== Serine/arginine-rich splicing factor SR34A (SR34A) in Arabidopsis thaliana [A2RVS6] ==

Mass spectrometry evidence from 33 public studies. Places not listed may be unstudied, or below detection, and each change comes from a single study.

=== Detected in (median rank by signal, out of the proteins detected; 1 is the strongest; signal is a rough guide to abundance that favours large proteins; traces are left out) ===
cultured cells  #650 of 3500 (3 studies, 490 to 820)
whole plant  #1200 of 6500 (3 studies, 1100 to 2700)
cell suspension culture  #1100 of 4800 (1 study)
mature pollen  #1100 of 3700 (1 study)
seedling  #1300 of 4800 (8 studies, middle half 720 to 1700)
seed  #2100 of 7800 (1 study)
root  #2100 of 5700 (6 studies, 1200 to 4700)
leaf  #1800 of 3700 (2 studies, 1600 to 1900)
shoot  #2700 of 5200 (4 studies, 1800 to 3700)

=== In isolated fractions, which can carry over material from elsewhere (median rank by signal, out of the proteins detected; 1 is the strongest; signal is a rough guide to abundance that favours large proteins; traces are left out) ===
inflorescence, nuclei-enriched extract  #250 of 3200 (1 study)
leaf nuclei, nuclear extract  #230 of 1600 (1 study)
cell suspension culture, soluble fraction  #1200 of 6000 (1 study)

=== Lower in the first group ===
nitrogen starvation vs control with nitrogen, in atg5 knockout, in Arabidopsis thaliana plants: 2.8x (n=4)

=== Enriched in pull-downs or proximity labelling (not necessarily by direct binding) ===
UV crosslinked vs non-crosslinked oligo(dT) capture, in oligo(dT) RNA interactome capture pull-downs from leaves of mature Arabidopsis thaliana Col-0 plants: 3.1x (n=4)
3HA-FBW2 pull-down in ago1-27 mutant vs Col-0 control, in anti-HA immunoprecipitates from Arabidopsis thaliana seedlings: 7.5x (n=4)
ACINUS-TurboID vs TurboID-YFP control, in streptavidin pull-downs from 10-day-old Arabidopsis thaliana seedlings: 7x (n=3)
PININ-TurboID vs TurboID-YFP control, in streptavidin pull-downs from 10-day-old Arabidopsis thaliana seedlings: 4.7x (n=3)
SR45-TurboID vs TurboID-YFP control, in streptavidin pull-downs from 10-day-old Arabidopsis thaliana seedlings: 13x (n=3)
ACINUS-VENUS-TurboID pull-down vs YFP-TurboID control pull-down, in anti-GFP pull-downs from total extracts of 10-day-old Arabidopsis thaliana seedlings: quantified only in ACINUS bait (n=3)
RSB-TurboID pull-down vs YFP-TurboID control, in streptavidin pull-downs from biotin-treated Arabidopsis thaliana seedlings expressing TurboID fusions: 47x (n=3)
TurboID-ROP6 pull-down vs TurboID-YFP alone, both IAA-treated, in streptavidin pull-downs from 7-day-old Arabidopsis thaliana seedlings expressing TurboID-Venus-ROP6 vs streptavidin pull-downs from 7-day-old Arabidopsis thaliana seedlings expressing TurboID-YFP: 3.6x (n=3)